Title: ipp-5 (Probable type I inositol 1,4,5-trisphosphate 5-phosphatase), Caenorhabditis elegans

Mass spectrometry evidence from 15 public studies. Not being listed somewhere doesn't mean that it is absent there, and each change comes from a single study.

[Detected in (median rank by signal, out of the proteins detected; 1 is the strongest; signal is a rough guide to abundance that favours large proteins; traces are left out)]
* whole animal  #1500 of 4300 (3 studies, 1400 to 2800)
* dauer larva  #1400 of 3100 (1 study)
* whole organism  #1800 of 4500 (3 studies, 1700 to 2600)
* larva  #1800 of 3300 (1 study)
* L4 larva  #2500 of 6000 (1 study)
* young adult  #2800 of 5200 (2 studies, 2200 to 3400)
* whole body  #2900 of 5100 (5 studies, 2500 to 3500)

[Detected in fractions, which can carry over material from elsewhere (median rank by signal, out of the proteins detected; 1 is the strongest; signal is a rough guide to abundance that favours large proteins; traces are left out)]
* whole-animal lysate, soluble fraction  #1200 of 4000 (1 study)

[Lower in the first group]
* whole Caenorhabditis elegans worms | ufd-3 mutant vs wild type | 1.5-fold (n=3)